# TG 16:1_31:0

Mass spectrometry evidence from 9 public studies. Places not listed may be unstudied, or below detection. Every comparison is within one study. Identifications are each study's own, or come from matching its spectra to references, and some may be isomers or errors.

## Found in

blood plasma (Homo sapiens)	3 studies
blood serum (Homo sapiens)	1 study
umbilical cord blood plasma (Homo sapiens)	1 study
MCF-7 cells (Homo sapiens)	1 study
T-47D cells (Homo sapiens)	1 study
A549 cells (Homo sapiens)	1 study
bone marrow-derived macrophages (Mus musculus)	1 study
liver (Mus musculus)	1 study

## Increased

bone marrow-derived macrophages from male C57BL/6J mice | acetylated LDL preload vs untreated | 2.7-fold (n=4)
bone marrow-derived macrophages from male C57BL/6J mice | TLR2 ligand (48 h) vs untreated | 2.7-fold (n=4)
bone marrow-derived macrophages from male C57BL/6J mice | TLR3 ligand (48 h) vs untreated | 6.6-fold (n=4)
bone marrow-derived macrophages from male C57BL/6J mice | TLR4 ligand (48 h) vs untreated | 20-fold (n=4); this study has 7 more such comparisons
bone marrow-derived macrophages differentiated in culture from C57BL/6J mice | TLR2 ligand (24 h) vs untreated | 1.9-fold (n=4)
bone marrow-derived macrophages differentiated in culture from C57BL/6J mice | TLR7 ligand (24 h) vs untreated | 2-fold (n=4)
bone marrow-derived macrophages differentiated in culture from C57BL/6J mice | TLR9 ligand (24 h) vs untreated | 2.1-fold (n=4)
bone marrow-derived macrophages differentiated in culture from C57BL/6J mice | TLR2 ligand (48 h) vs untreated | 6.5-fold (n=4); this study has 4 more such comparisons
bone marrow-derived macrophages from C57BL/6J mice | TLR2 ligand (48 h) vs untreated, wild type | 4-fold (n=4)
bone marrow-derived macrophages from C57BL/6J mice | TLR3 ligand (48 h) vs untreated, wild type | 2.3-fold (n=3)
bone marrow-derived macrophages from C57BL/6J mice | TLR4 ligand (48 h) vs untreated, wild type | 7.3-fold (n=4)
bone marrow-derived macrophages from C57BL/6J mice | TLR2 ligand (48 h) vs untreated | 9.1-fold (n=4)
bone marrow-derived macrophages from C57BL/6J mice | TLR3 ligand (48 h) vs untreated | 16-fold (n=4)
bone marrow-derived macrophages from C57BL/6J mice | TLR4 ligand (48 h) vs untreated | 27-fold (n=4)
bone marrow-derived macrophages from C57BL/6J mice | TLR7 ligand (48 h) vs untreated | 60-fold (n=4); this study has 2 more such comparisons
bone marrow-derived macrophages from C57BL/6J mice, wild-type | interferon-beta vs untreated | 2.5-fold (n=4)
bone marrow-derived macrophages from C57BL/6J mice, wild-type | interferon-gamma vs untreated | 2.6-fold (n=4)
bone marrow-derived macrophages from C57BL/6J mice, wild-type | TLR3 ligand vs untreated | 5-fold (n=4)
bone marrow-derived macrophages from C57BL/6J mice, wild-type | TLR4 ligand vs untreated | 18-fold (n=4); this study has 4 more such comparisons